Title: Caenorhabditis elegans CELE_Y92H12BM.1 (WW domain-containing protein)

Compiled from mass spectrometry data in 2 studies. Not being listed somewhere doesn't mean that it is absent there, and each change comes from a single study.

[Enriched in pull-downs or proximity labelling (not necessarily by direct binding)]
DAF-16::TurboID pull-down vs control line pull-down, wild-type background, in streptavidin pull-downs of biotinylated proteins from whole Caenorhabditis elegans animals: quantified only in DAF-16 wild type (n=3)
DAF-16::TurboID pull-down in daf-2(e1370) vs control line pull-down, in streptavidin pull-downs of biotinylated proteins from whole Caenorhabditis elegans animals: quantified only in DAF-16 daf-2 (n=3)
TurboID::PRG-1 pull-down vs TurboID::PIE-1 3'UTR control, in TurboID proximity-labelling pull-downs from adult Caenorhabditis elegans: 3.8× (n=3)
TurboID::NPP-14 pull-down vs TurboID::PIE-1 3'UTR control, in TurboID proximity-labelling pull-downs from adult Caenorhabditis elegans: 15× (n=3)